DHX36 – DEAH-box helicase 36 in Chlorocebus sabaeus

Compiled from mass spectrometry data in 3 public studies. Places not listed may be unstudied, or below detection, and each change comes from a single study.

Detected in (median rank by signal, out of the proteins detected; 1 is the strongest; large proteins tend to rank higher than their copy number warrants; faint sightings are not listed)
- Vero E6 cells (Chlorocebus sabaeus with Severe acute respiratory syndrome coronavirus 2)  no. 1200 of 5200 (2 studies, 910 to 1400)
- Vero E6 cells  no. 1300 of 5100 (2 studies, 980 to 1600)
- COS-7 cells  no. 2200 of 7900 (1 study)